# Hes5 (Transcription factor HES-5) in Mus musculus

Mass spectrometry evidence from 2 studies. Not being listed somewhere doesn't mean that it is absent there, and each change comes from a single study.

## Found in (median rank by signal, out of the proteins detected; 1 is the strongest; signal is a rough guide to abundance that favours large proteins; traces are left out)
- frontal cortex	rank 1100 of 4200 (1 study)

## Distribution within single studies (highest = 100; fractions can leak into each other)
- fractions of neural stem cells: nucleus 100, whole 22

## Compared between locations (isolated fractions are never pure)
- nucleus vs whole cell input — mouse neural stem cells — 4.4× higher (n=4)
- nucleus vs cytosol — mouse neural stem cells — quantified only in nucleus (n=4)